== SAOUHSC_01413, Uncharacterized protein SAOUHSC_01413, Staphylococcus aureus [Q2G2J8] ==

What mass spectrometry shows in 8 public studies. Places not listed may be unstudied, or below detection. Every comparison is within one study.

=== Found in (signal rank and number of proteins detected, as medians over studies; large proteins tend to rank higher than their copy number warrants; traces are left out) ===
- cultured cells [#530 of 1500 (7 studies, 430 to 880)]

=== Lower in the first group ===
- A549 cell infection environment vs TSB medium, in ciprofloxacin-resistant Staphylococcus aureus (strain NCTC 8325 background): 1.7x (n=3)
- A549 cell infection environment vs TSB medium, in ciprofloxacin-sensitive Staphylococcus aureus (strain NCTC 8325 background): 1.9x (n=3)
- monensin-resistant mutant 1 vs susceptible parent strain, in Staphylococcus aureus USA300 JE2 strains grown in Mueller-Hinton broth: 1.7x (n=2)
- monensin-resistant mutant 2 vs susceptible parent strain, in Staphylococcus aureus USA300 JE2 strains grown in Mueller-Hinton broth: 1.6x (n=2)
- monensin-resistant mutant 4 vs susceptible parent strain, in Staphylococcus aureus USA300 JE2 strains grown in Mueller-Hinton broth: 1.3x (n=2)